**CYFIP related Rac1 interactor B (CYRIB), Equus caballus**

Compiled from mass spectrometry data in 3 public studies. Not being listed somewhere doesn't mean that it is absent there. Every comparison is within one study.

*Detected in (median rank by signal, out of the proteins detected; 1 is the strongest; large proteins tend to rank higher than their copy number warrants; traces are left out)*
myofibroblasts; no. 810 of 3200 (1 study)
superficial digital flexor tendon; no. 1200 of 4600 (1 study)
common digital extensor tendon; no. 1200 of 3800 (1 study)
deep digital flexor tendon; no. 1300 of 3900 (1 study)
endometrium; no. 1400 of 2000 (1 study)